**Schizosaccharomyces pombe Zinc-type alcohol dehydrogenase-like protein C1773.06c (SPBC1773.06c) [O94564]**

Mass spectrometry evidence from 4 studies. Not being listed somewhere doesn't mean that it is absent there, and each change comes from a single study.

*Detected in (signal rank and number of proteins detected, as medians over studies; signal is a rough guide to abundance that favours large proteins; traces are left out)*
cultured cells  no. 760 of 1200 (1 study)

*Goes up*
Schizosaccharomyces pombe whole-cell lysates; phosphate-free medium for 4 h vs before starvation: 2.1-fold
Schizosaccharomyces pombe whole-cell lysates; phosphate-free medium for 8 h vs before starvation: 4.9-fold
Schizosaccharomyces pombe whole-cell lysates; phosphate-free medium for 12 h vs before starvation: 5.5-fold
Schizosaccharomyces pombe whole-cell lysates; phosphate-free medium for 24 h vs before starvation: 4.8-fold
culture medium of Schizosaccharomyces pombe cells grown in defined synthetic medium for 12 h; phosphate starvation for 12 h vs phosphate-replete medium: quantified only in phosphate-starved (n=3)

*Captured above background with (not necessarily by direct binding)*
anti-GFP pull-downs from Schizosaccharomyces pombe cells; Epe1-GFP pull-down vs untagged control: quantified only in Epe1-GFP (n=3)